**NEGR1 (Neuronal growth regulator 1), Homo sapiens**

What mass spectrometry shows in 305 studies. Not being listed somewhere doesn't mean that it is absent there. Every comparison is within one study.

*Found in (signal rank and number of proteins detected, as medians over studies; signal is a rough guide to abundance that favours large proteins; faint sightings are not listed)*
• temporal cortex — #130 of 4800 (2 studies, 100 to 160)
• perirhinal cortex — #280 of 4900 (1 study)
• entorhinal cortex — #310 of 4800 (1 study)
• cerebral cortex — #340 of 5500 (5 studies, 270 to 1500)
• CA1 region of hippocampus — #370 of 5300 (1 study)
• cerebrospinal fluid — #170 of 720 (31 studies, middle half 130 to 220)
• hippocampus — #420 of 4100 (4 studies, 270 to 560)
• temporal lobe — #410 of 3800 (1 study)
• occipital cortex — #430 of 3800 (1 study)
• urine — #210 of 900 (13 studies, middle half 160 to 280)
• premotor cortex — #480 of 3700 (1 study)
• frontal cortex — #540 of 3700 (5 studies, 360 to 1500)
• middle temporal gyrus — #530 of 3200 (1 study)
• motor cortex — #520 of 3000 (1 study)
• cerebellum — #630 of 3700 (5 studies, 420 to 2000)
• parietal cortex — #630 of 3700 (1 study)
• amygdala — #440 of 1700 (1 study)
• sensorimotor cortex — #640 of 3200 (1 study)
• dorsolateral prefrontal cortex — #610 of 2800 (1 study)
• appendix — #530 of 2000 (1 study)
• prefrontal cortex — #480 of 1600 (3 studies, 470 to 1100)
• substantia nigra — #840 of 4800 (3 studies, 700 to 1000)
• vitreous humor — #310 of 640 (3 studies, 260 to 320)
• aqueous humor — #340 of 740 (6 studies, 180 to 470)
• white matter — #690 of 3100 (4 studies, 650 to 900)
• olfactory bulb — #710 of 3000 (2 studies, 480 to 940)
• dentate gyrus — #910 of 4900 (1 study)
• thoracic aorta — #1100 of 6800 (1 study)
• medulla oblongata — #730 of 2900 (1 study)
• brain — #900 of 4500 (4 studies, 460 to 1200)
• brainstem — #880 of 4000 (1 study)
• urinary bladder — #940 of 4600 (1 study)
• iPSC-derived neurons — #1200 of 6900 (3 studies, 790 to 3500)
• hippocampal graft (Homo sapiens with Mus musculus) — #1300 of 7600 (1 study)
• PEO1 cells — #1200 of 6300 (1 study)
• cerebellar cortex — #640 of 1500 (1 study)
• high-grade glioma — #1200 of 4600 (1 study)
• midbrain organoids — #880 of 2500 (1 study)
• retina — #1200 of 4100 (2 studies, 1100 to 1200)
• cortical organoids — #1400 of 4900 (3 studies, 270 to 2700)
• amniotic fluid — #800 of 1700 (2 studies, 750 to 860)
• blood plasma — #570 of 840 (1 study)
• skeletal muscle fibers — #1100 of 3200 (1 study)
• meninges — #1000 of 2400 (1 study)
• Merkel cell carcinoma xenograft tumor (Homo sapiens with Mus musculus) — #2100 of 11000 (1 study)
• sural nerve — #640 of 920 (1 study)
• iPSC-derived dopaminergic neurons — #2000 of 8800 (1 study)
• dermal fibroblasts — #1700 of 5900 (5 studies, 1000 to 2400)
• colon submucosa/wall — #1200 of 3000 (1 study)
• mesangial cells — #1900 of 6800 (1 study)
• mitral valve — #1300 of 3000 (1 study)
• carotid atherosclerotic plaque — #1700 of 4400 (1 study)
• femoral artery — #1500 of 3600 (1 study)
• cerebral organoids — #2000 of 6100 (5 studies, 1400 to 2700)
• bronchoalveolar lavage fluid — #1200 of 2000 (1 study)
• iPSC-derived midbrain dopaminergic neurons — #2200 of 6800 (2 studies, 1700 to 2800)
• iPSC-derived cortical neurons — #2100 of 5500 (2 studies, 980 to 3100)
• right atrial appendage — #1800 of 3900 (1 study)
• prostate — #1400 of 2500 (1 study)
• trigeminal ganglion — #1400 of 2300 (1 study)
• breast — #2500 of 7300 (1 study)
• TT cells — #2600 of 8100 (1 study)
• COR-L24 cells — #2700 of 8500 (1 study)
• NCI-H2030 cells — #2200 of 5600 (2 studies, 1700 to 2700)
• colorectal tumor — #2600 of 8000 (2 studies, 830 to 4400)
• bone marrow mesenchymal stem cells — #2200 of 5500 (2 studies, 1400 to 2900)
• bone marrow mesenchymal stromal cells — #2100 of 4800 (2 studies, 870 to 3200)
• skin — #1800 of 3700 (3 studies, 820 to 2400)
• osteoblasts — #2500 of 7100 (1 study)
• 3D bone model — #1800 of 3300 (1 study)
• right atrium — #2200 of 5200 (2 studies, 2000 to 2500)
• aortic valve — #1900 of 3800 (1 study)
• kidney — #2400 of 5400 (2 studies, 2300 to 2400)
• synovial fibroblasts — #2100 of 4100 (2 studies, 1100 to 3000)
• RPE-1 cells — #2200 of 4600 (1 study)
• OCI-AML3 cells — #2100 of 4300 (1 study)
• IMR-90 cells — #2800 of 7500 (1 study)
• PeTa cells — #2000 of 3700 (1 study)
• occipital artery — #2300 of 4200 (1 study)
• brown adipocytes — #2000 of 3100 (1 study)
• synovial membrane — #3000 of 7000 (1 study)
• hTERT RPE-1 cells — #3100 of 7100 (3 studies, 2100 to 3700)
• Purkinje cells — #2100 of 3400 (1 study)
• mobilized peripheral blood CD34+ cells — #3300 of 8300 (1 study)
• esophagus — #2900 of 6000 (1 study)
• temporal artery — #2400 of 4200 (1 study)
• LPS141 cells — #3000 of 6600 (1 study)
• left atrium — #2700 of 5300 (1 study)
• ARPE-19 cells — #3400 of 8300 (1 study)
• SK-N-BE(2)-C cells — #2600 of 4700 (1 study)
• ERα-CALUX cells — #2600 of 4700 (1 study)
• iPSC-derived astrocytes — #2800 of 5200 (1 study)
• exocrine pancreas parenchyma — #3000 of 5900 (1 study)
• glioblastoma — #3600 of 8300 (2 studies, 3000 to 4100)
• brain endothelial cells — #3700 of 8500 (1 study)
• cardiac fibroblasts — #2500 of 3900 (1 study)
• DAOY cells — #3400 of 7000 (1 study)
• pancreatic stroma — #3000 of 5300 (1 study)
• aortic endothelial cells — #3800 of 8600 (1 study)
• PC-3 cells — #3600 of 7600 (3 studies, 1400 to 4200)
• pheochromocytoma cells — #2500 of 3600 (1 study)
• lung — #3200 of 5800 (3 studies, 1400 to 7100)
• fibroblasts — #3200 of 5700 (4 studies, 1700 to 4800)
• pancreatic islets — #3500 of 6900 (1 study)
• exocrine pancreas — #3500 of 6700 (1 study)
• nasal mucosa — #2700 of 4000 (1 study)
• craniopharyngioma — #3100 of 5300 (1 study)
• colon mucosa — #2900 of 4600 (2 studies)
• mesenchymal stem cells — #3700 of 7200 (2 studies, 3000 to 4400)
• induced neurons — #3900 of 7600 (3 studies, 2200 to 4100)
• HFFF-TERT fibroblasts (Homo sapiens with human cytomegalovirus) — #3800 of 7300 (1 study)
• medulloblastoma tumor — #4100 of 8300 (1 study)
• skin fibroblasts — #3700 of 6700 (2 studies, 2500 to 4900)
• HFFF-TERT fibroblasts (Homo sapiens with Human betaherpesvirus 5) — #3600 of 6200 (1 study)
• MAST109 cells — #4300 of 8700 (1 study)
• blood outgrowth endothelial cells — #4200 of 8300 (1 study)
• 1BR3-hTERT cells — #4000 of 7400 (1 study)
• U2OS cells — #4200 of 8000 (5 studies, 2600 to 6500)
• kidney cortex — #3700 of 6200 (1 study)
• left ventricle — #3900 of 6700 (2 studies, 3700 to 4100)
• medulloblastoma — #4200 of 7700 (2 studies, 4100 to 4300)
• HFF-1 cells — #4100 of 7200 (2 studies, 3100 to 5100)
• osteosarcoma cells — #4100 of 7100 (1 study)
• iPSC-derived neural cells — #4500 of 8300 (1 study)
• kidney tubulointerstitium — #4100 of 6800 (1 study)
• MDA-MB-231 cells — #4000 of 6600 (2 studies, 3700 to 4300)
• CD34+ hematopoietic stem/progenitor cells — #4100 of 7000 (1 study)
• kidney endothelial cells — #4600 of 8500 (1 study)
• pancreatic tumor — #4600 of 8200 (2 studies, 4000 to 5200)
• dermal microvascular endothelial cells — #4100 of 6500 (1 study)
• telencephalic organoids — #3900 of 5900 (1 study)
• heart left ventricle — #4200 of 6800 (2 studies, 3600 to 4800)
• pericytes (Homo sapiens with Severe acute respiratory syndrome coronavirus 2) — #4200 of 6500 (1 study)
• foreskin fibroblasts — #4400 of 7200 (1 study)
• SH-SY5Y cells — #4900 of 8700 (3 studies, 3500 to 6600)
• fibroblasts (Homo sapiens with Human betaherpesvirus 5) — #4400 of 6900 (1 study)
• U937 cells — #4200 of 6400 (1 study)
• luminal progenitor cells — #4100 of 5800 (1 study)
• EA.hy926 cells — #4800 of 7900 (2 studies, 4500 to 5000)
• A375 cells — #5000 of 8600 (2 studies, 4800 to 5200)
• valve interstitial cells — #4700 of 7600 (1 study)
• Mast97 cells — #5100 of 8700 (1 study)
• pericytes (Homo sapiens with Human immunodeficiency virus 1 with Severe acute respiratory syndrome coronavirus 2) — #4400 of 6500 (1 study)
• pericytes — #4400 of 6500 (1 study)
• Ewing sarcoma cells — #4700 of 7300 (1 study)
• pancreatic neuroendocrine neoplasm — #4700 of 7000 (1 study)
• lung endothelial cells — #5200 of 8500 (1 study)
• KCNR cells — #5400 of 8700 (1 study)
• iPSC-derived neuronal cells — #5100 of 7600 (1 study)
• HUVEC — #5400 of 8500 (3 studies, 3400 to 5500)
• kidney tubular epithelial cells — #5700 of 9200 (1 study)
• cardiac endothelial cells — #5500 of 8400 (1 study)
• 1321N1 cells — #6400 of 11000 (1 study)
• HCT116 cells — #5900 of 9000 (1 study)
• liver endothelial cells — #5900 of 8400 (1 study)
• HT-1080 cells — #6200 of 8900 (1 study)

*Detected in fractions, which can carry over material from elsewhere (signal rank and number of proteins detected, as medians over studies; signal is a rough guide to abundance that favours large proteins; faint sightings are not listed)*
• REH cells, cell surface — #49 of 2300 (1 study)
• angular gyrus, sarkosyl-insoluble fraction — #140 of 7500 (1 study)
• angular gyrus, Sarkosyl-soluble fraction — #130 of 4000 (1 study)
• KG-1a cells, SMA-resistant membranes — #110 of 2700 (1 study)
• neuroblastoma xenograft, plasma membrane — #150 of 4300 (1 study)
• middle frontal gyrus, membranes — #130 of 1700 (1 study)
• white matter, extracellular vesicles — #210 of 3500 (1 study)
• BEL-1 cells, cell surface — #180 of 2300 (1 study)
• TOM-1 cells, cell surface — #190 of 2300 (1 study)
• B-ALL cell lines, cell surface — #140 of 750 (1 study)
• cerebrospinal fluid, depleted of abundant proteins — #140 of 750 (3 studies, 99 to 270)
• prefrontal cortex, large extracellular vesicles — #180 of 1100 (1 study)
• dermal fibroblasts, extracellular matrix — #250 of 1400 (1 study)
• RPE-1 cells, cell-derived extracellular matrix — #240 of 1200 (1 study)
• aqueous humor, depleted of abundant proteins — #160 of 530 (1 study)
• Brodmann area 39 cortex, sarkosyl-insoluble fraction — #240 of 1200 (1 study)
• frontal cortex, aggregate-depleted supernatant — #290 of 1500 (1 study)
• SH-SY5Y cells, cell surface — #400 of 2300 (1 study)
• NCI-H2081 cells, culture medium — #320 of 1400 (1 study)
• brain, extracellular vesicles — #420 of 2400 (2 studies, 360 to 490)
• HF-TERT fibroblasts, cell surface (Homo sapiens with human cytomegalovirus) — #360 of 1700 (1 study)
• blood plasma, depleted of abundant proteins — #320 of 1300 (4 studies, 140 to 510)
• brain white matter, myelin — #600 of 4600 (1 study)
• PANC-1 cells, culture medium — #320 of 1200 (1 study)
• cerebrospinal fluid, bead-enriched fraction — #370 of 1500 (1 study)
• myoblasts, membranes — #540 of 3000 (1 study)
• hippocampus, RIPA buffer extract — #640 of 4200 (1 study)
• SK-N-BE(2)-C cells, plasma membrane — #700 of 4900 (1 study)
• cerebral cortex, synaptoneurosomes — #770 of 5400 (1 study)
• retina, RIPA buffer extract — #710 of 4600 (1 study)
• mesenchymal stromal cells, extracellular vesicles — #550 of 2200 (1 study)
• RPE1 cells, DNA-protein cross-links — #600 of 2200 (1 study)
• NBL-S cells, plasma membrane — #1000 of 4800 (1 study)
• U2OS cells, chromatin — #850 of 3100 (1 study)
• U2OS cells, mitochondrial membranes — #940 of 3600 (1 study)
• IMR-5 cells, plasma membrane — #1100 of 4500 (1 study)
• hippocampus, lysis buffer extract — #1300 of 4300 (1 study)
• NB-EBC1 cells, plasma membrane — #1400 of 5000 (1 study)
• spinal cord, synaptoneurosomes — #1600 of 5500 (1 study)
• IMR-90 cells, insoluble fraction — #1900 of 7300 (1 study)

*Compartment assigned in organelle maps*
• plasma membrane — U2OS cells, SGBS preadipocytes, CFBE41o- cells

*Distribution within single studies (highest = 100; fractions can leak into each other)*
• thyroid cancer cells 100, biliary tract cancer cell lines 88, bone cancer cell lines 66, central nervous system cancer cell lines 44, down to stomach cancer cell lines 10
• REH cells cell surface 100, TOM-1 cells cell surface 26, BEL-1 cells cell surface 18, RS4;11 cells cell surface 1
• COG-LL-394h cells 100, REH cells 46, COG-LL-355h cells 39, NALM-16 cells 33, down to 380 cells 1
• TT cells 100, COR-L24 cells 94, KYSE-270 cells 5, SU.86.86 cells 2
• U2OS cells 100, RPE1 cells 67, HEK293T cells 3, HCT116 cells 1
• fractions of MDA-MB-231 cells: large extracellular vesicles 100, motile vesicles 99, blebbisomes 55, small extracellular vesicles 46

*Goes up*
• 22Rv1 prostate cancer cells vs benign RWPE-1 cells, both in MEM — human 22Rv1 prostate cancer cells vs human RWPE-1 benign prostate epithelial cells — quantified only in 22Rv1 (n=3)
• doxycycline-induced EWSR1-FLI1 knockdown vs untreated — human A673 Ewing sarcoma cells with doxycycline-inducible EWSR1-FLI1 shRNA — 1.7x (n=3)
• osteogenic induction for 14 days vs growth medium (day 0), mock control cells — human ASC/TERT1 adipose-derived mesenchymal stem cells carrying an empty vector — 3.3x (n=3)
• osteogenic induction for 14 days vs growth medium (day 0), control shRNA cells — human ASC/TERT1 adipose-derived mesenchymal stem cells carrying a control shRNA vector — 2.2x (n=3)
• 4 months after COVID-19 vs acute phase — serum from human adults depleted of abundant proteins — 2.1x (n=16)
• day 43 vs day 0 of differentiation — human cerebral organoids derived from stem cells — 1.6x (n=4)
• day 70 vs day 0 of differentiation — human cerebral organoids derived from stem cells — 2.4x (n=4)
• day 120 vs day 0 of differentiation — human cerebral organoids derived from stem cells — 2.6x (n=4)
• cortical organoids (IDMA medium) vs undifferentiated iPSCs — 10-week cortical organoids differentiated from human induced pluripotent stem cells vs human induced pluripotent stem cells (UCLiOO017-A-1 line) — quantified only in IDMA organoid (n=3)
• cortical organoids (BrainPhys medium) vs undifferentiated iPSCs — 10-week cortical organoids differentiated from human induced pluripotent stem cells vs human induced pluripotent stem cells (UCLiOO017-A-1 line) — quantified only in BrainPhys organoid (n=3)
• STM METTL3 inhibitor vs DMSO — cultured human cells — 1.3x (n=4)
• 14 days of differentiation (PBS) vs undifferentiated — human neural stem cells differentiated in culture for 14 days vs human neural stem cells in culture — 8.2x (n=3)
• doxycycline-induced EWSR1-ERG knockdown vs untreated — human EW-3 Ewing sarcoma cells with doxycycline-inducible EWSR1-ERG shRNA — 1.6x (n=3)
• Inflachromene (5 days) vs untreated — proliferative early-passage human IMR90 lung fibroblasts — 1.6x (n=3)
• Ngn2-induced neurons (18 days) vs hiPSCs — human hiPSC-derived Ngn2-induced neurons vs human hiPSCs — 140x (n=2)
• 9 days of differentiation vs undifferentiated iPSCs — human iPSC-derived NGN2-induced glial-free excitatory neurons (igNeurons) differentiated from iPSCs — 49x (n=3)
• day 15 vs day 9 of differentiation — human iPSC-derived NGN2-induced glial-free excitatory neurons (igNeurons) differentiated from iPSCs — 2.7x (n=3)
• day 40 neurons vs undifferentiated iPSCs — human iPSC-derived NGN2-induced glial-free excitatory neurons (igNeurons) differentiated from iPSCs — 130x (n=3)
• day 7 of neuronal induction vs undifferentiated iPSCs — human iPSC-derived cells carrying doxycycline-inducible NGN2, cultured feeder-free — 5x (n=3)
• day 14 of neuronal induction vs undifferentiated iPSCs — human iPSC-derived cells carrying doxycycline-inducible NGN2, cultured feeder-free — 14x (n=3)
• day 7 of neuronal differentiation vs undifferentiated iPSCs — human KOLF2.1J iPSCs differentiated into neurons in culture — 2.6x (n=5)
• day 10 of neuronal differentiation vs undifferentiated iPSCs — human KOLF2.1J iPSCs differentiated into neurons in culture — 14x (n=5)
• day 14 of neuronal differentiation vs undifferentiated iPSCs — human KOLF2.1J iPSCs differentiated into neurons in culture — 37x (n=5)
• day 21 of neuronal differentiation vs undifferentiated iPSCs — human KOLF2.1J iPSCs differentiated into neurons in culture — 65x (n=5)
• day 28 of neuronal differentiation vs undifferentiated iPSCs — human KOLF2.1J iPSCs differentiated into neurons in culture — 58x (n=5)
• day 15 of differentiation vs day 0, wild type — human LUHMES cells differentiated towards neurons in culture — quantified only in WT day 15 (n=3)
• PC3 prostate cancer cells vs benign RWPE-1 cells, both in MEM — human PC3 prostate cancer cells vs human RWPE-1 benign prostate epithelial cells — quantified only in PC3 (n=3)
• day 90 vs day 60 — intact dorsal forebrain-enriched telencephalic organoids grown from human H9 embryonic stem cells — 1.4x (n=3)

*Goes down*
• ITM2B knockdown vs control — migrasomes purified from human 786-O renal carcinoma cells — 2.5x (n=3)
• adrenocortical tumour vs normal adrenal tissue — adrenal gland tissue from children — 3.6x (n=32)
• COVID-19 patients vs healthy controls — high-abundance-protein-depleted serum from adult humans — 1.7x (n=7)
• triple-negative breast tumor vs matched adjacent non-tumor tissue — surgically resected breast tissue from patients with triple-negative breast cancer — 4.9x (n=9)
• 0.1% blood spike-in vs no blood — cerebrospinal fluid from human donors — 1.8x (n=4)
• 1% blood spike-in vs no blood — cerebrospinal fluid from human donors — 2.8x (n=4)
• Torin plus ATR inhibitor vs Torin alone — cultured human cells (FamC set) — 1.4x (n=4)
• Torin plus ATR inhibitor vs Torin alone — cultured human cells (FamB set) — 1.4x (n=4)
• FBL knockdown vs scrambled control, 48 h — cultured human cells — 1.4x (n=3)
• conversion into adipocyte-like cells vs non-converted fibroblasts — normal human dermal fibroblasts cultured in vitro — quantified only in Fibroblasts (n=6)
• 14 days on 2D polystyrene vs day 0 — CD34-positive hematopoietic stem cells from mobilized peripheral blood of healthy donors, expanded in vitro — 3.9x (n=4)
• HCMV infection (48 h) vs mock, in wild-type cells — human HFF-1 foreskin fibroblasts — 2.8x (n=4)
• HCMV infection (72 h) vs mock, in wild-type cells — human HFF-1 foreskin fibroblasts — 2.5x (n=4)
• HCMV infection (72 h) vs mock, in ZAP knockout cells — human HFF-1 foreskin fibroblasts — 2x (n=4)
• vaccinia virus infection (18 h) vs mock — human HFFF-TERT fibroblasts, cell-surface glycoprotein enrichment — 1.4x (n=2)
• elesclomol with CuCl2 vs vehicle (DMSO) — human HT-1080 fibrosarcoma cells — 1.4x (n=3)
• ionizing radiation-induced senescence vs proliferating cells — human hTERT RPE-1 retinal pigment epithelial cells — 1.6x (n=4)
• hydrogen peroxide (2 h, lysed 24 h later) vs untreated — proliferative early-passage human IMR90 lung fibroblasts — 1.9x (n=3)
• ATG12 knockout vs wild type — day-12 induced neurons derived from human H9 embryonic stem cells — 1.3x (n=4)
• iPSC 201B7 vs parental dermal fibroblasts — human induced pluripotent stem cells 201B7 vs human dermal fibroblasts HDF1388 in culture — quantified only in Fibroblasts (n=3)
• TNFα and IL-1β stimulation (14 days) vs unstimulated — small extracellular vesicles from the supernatant of human iPSC-derived astrocytes — 2.6x (n=5)
• aortic valve stenosis vs mitral valve regurgitation — left ventricular myocardial tissue of human adults — 1.9x (n=17)
• lung tumor vs normal tumor-adjacent tissue — lung tissue of non-small cell lung cancer patients — 2.2x (n=25)
• large cell carcinoma vs adenocarcinoma — early-stage non-small cell lung cancer tumours — 1.6x (n=22)
• doxycycline-induced expanded PABPN1 (Ala16) vs vehicle — soluble nuclear fraction of human MB135 myoblasts with inducible PABPN1 Ala16 — 1.7x (n=3)
• fragile X syndrome vs control — neurons differentiated from human pluripotent stem cells — 1.8x (n=4)
• 10 µM TBBPS vs DMSO (4 days) — in vitro differentiated human SGBS adipocytes — 1.7x (n=4)
• rosiglitazone vs DMSO (8 days) — in vitro differentiated human SGBS adipocytes — 2.2x (n=3)
• CKD stage 5 vs healthy controls — urine of adult people — 9.3x (n=6)
• CKD stage 5 vs CKD stage 1 — urine of adult people — 4.9x (n=9)
• fibroid vs myometrium — uterine fibroid tissue from women undergoing surgery vs uterine myometrium tissue from women undergoing surgery for uterine fibroids — 1.6x (n=39)
• etoposide-resistant WERI-ETOR vs parental WERI-RB1 — human WERI-RB1 retinoblastoma cells — quantified only in WERI-RB1 (n=5)

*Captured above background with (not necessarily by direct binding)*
• anti-PD-L1 proximity biotinylation pull-down vs IgG1 isotype control — streptavidin pull-downs of surface proximity-biotinylated proteins from human BLM melanoma cells — 3.8x (n=3)

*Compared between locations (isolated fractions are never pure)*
• density fraction 7 (mitochondria-enriched EVs) vs fraction 4 (endo-lysosomal-enriched EVs) — extracellular vesicles isolated by density gradient from postmortem brain tissue of individuals with Alzheimer's disease — 2.1x lower (n=8)
• isolated cerebral vessels vs bulk cortical tissue — cortical brain tissue of healthy adult humans — 5.5x lower (n=4)
• extracellular vesicles vs input CSF — Homo sapiens cerebrospinal fluid — 4.7x lower (n=2, technical repeats)
• foreskin fibroblasts vs HS980 embryonic stem cells — Homo sapiens — 8x higher (n=3)
• nuclear vs cytoplasmic fraction, mock-infected — Homo sapiens foreskin fibroblasts — quantified only in Nucleus mock (n=3)
• MoVes vs small EVs — extracellular vesicles from human MDA-MB-231 breast cancer cells — 2.1x higher (n=3)
• purified myelin vs white matter homogenate — Homo sapiens white matter — 2.4x higher (n=2)
• white matter vs cortex in control brain — laser-microdissected formalin-fixed post-mortem human brain tissue — 2.6x lower (n=3)